**Salivary proteins in adult e-cigarette users compared with non-smoking non-users**

Unstimulated whole saliva was collected from adults who exclusively and regularly used electronic cigarettes and from non-smokers who did not vape, matched by sex and age, and was analysed by label-free shotgun proteomics. E-cigarette aerosol carries nicotine, propylene glycol, glycerol, flavourings and reactive carbonyls such as formaldehyde and acrolein into contact with the oral lining. The e-cigarette users were required to have stopped smoking conventional cigarettes at least two years earlier, so they differ from controls in past tobacco exposure as well as in current vaping.

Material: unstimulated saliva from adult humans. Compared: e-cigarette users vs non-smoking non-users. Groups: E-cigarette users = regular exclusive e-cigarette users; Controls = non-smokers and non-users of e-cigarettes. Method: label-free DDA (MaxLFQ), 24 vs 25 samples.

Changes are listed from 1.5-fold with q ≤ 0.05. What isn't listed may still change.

Of 239 proteins compared, none was higher and 1 lower in “E-cigarette users” than in “Controls”.

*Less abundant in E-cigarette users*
* ENO1 – Alpha-enolase  1.7x

Alpha-enolase, a glycolytic enzyme released into saliva mainly from shed epithelial and immune cells, was lower in e-cigarette users. Because whole saliva varies with cell shedding, diet and time of collection, and because the users were former smokers, the difference may not be due to vaping alone.